== LOC100802045 Sucrose synthase, Glycine max ==

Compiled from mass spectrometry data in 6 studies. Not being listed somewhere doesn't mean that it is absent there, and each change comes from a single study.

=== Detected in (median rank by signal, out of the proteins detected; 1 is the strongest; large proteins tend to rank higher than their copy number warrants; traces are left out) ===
• root: rank 130 of 5500 (1 study)
• seed: rank 230 of 3500 (1 study)
• tofu: rank 160 of 1300 (1 study)
• alternative protein food: rank 340 of 4300 (1 study)
• radicle: rank 340 of 3100 (1 study)
• leaf: rank 3100 of 7200 (1 study)

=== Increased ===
• flooding (2 days) vs non-flooded, in wild type — roots including hypocotyl of 4-day-old soybean seedlings, cultivar Enrei — 2.9x (n=3)
• flooding (2 days) vs non-flooded, in mutant line — roots including hypocotyl of 4-day-old soybean seedlings, flooding-tolerant mutant line — 3.3x (n=3)